Micu2 – Calcium uptake protein 2, mitochondrial in Rattus norvegicus

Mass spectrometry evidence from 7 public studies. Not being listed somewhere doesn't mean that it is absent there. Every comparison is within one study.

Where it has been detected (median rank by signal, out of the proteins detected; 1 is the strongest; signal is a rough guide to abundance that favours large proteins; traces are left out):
INS-1E cells [no. 2400 of 10000 (1 study)]
cultured neuronal cells [no. 3100 of 6300 (1 study)]
bone marrow mesenchymal stromal cells [no. 3600 of 7300 (1 study)]
spinal cord [no. 3800 of 7100 (1 study)]
frontal cortex [no. 4000 of 6700 (1 study)]
neurointermediate lobe of pituitary [no. 4700 of 7000 (1 study)]

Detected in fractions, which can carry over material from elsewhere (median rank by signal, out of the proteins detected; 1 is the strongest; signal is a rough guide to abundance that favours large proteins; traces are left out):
INS-1E cells, nucleus [no. 670 of 9300 (1 study)]
INS-1E cells, membranes [no. 1600 of 9300 (1 study)]

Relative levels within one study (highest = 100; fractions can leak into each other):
fractions of INS-1E cells: nucleus 100, membranes 20, whole 13

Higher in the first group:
angiotumoroid (tumor cells plus microvascular fragments) vs microvascular fragment spheroid — angiotumoroids of primary rat breast tumor cells co-cultured with adipose-derived microvascular fragments in low-attachment culture vs spheroids of rat adipose-derived microvascular fragments grown in low-attachment culture — 1.7-fold (n=4)

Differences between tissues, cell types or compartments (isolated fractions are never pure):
nucleus vs total lysate — Rattus norvegicus INS-1E cells — 7.3-fold higher (n=3)